# GH06388p (gh18008) in Drosophila melanogaster

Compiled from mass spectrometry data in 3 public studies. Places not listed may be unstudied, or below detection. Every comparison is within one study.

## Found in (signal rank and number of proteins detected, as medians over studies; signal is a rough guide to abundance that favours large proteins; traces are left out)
• head: rank 2100 of 3800 (1 study)
• prepupa: rank 3600 of 6900 (1 study)

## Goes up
• salm knockdown vs wild type — indirect flight muscles of adult Drosophila melanogaster — 3.5× (n=2)

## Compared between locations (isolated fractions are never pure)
• jump muscle vs flight muscle — Drosophila melanogaster — 2.4× higher (n=2)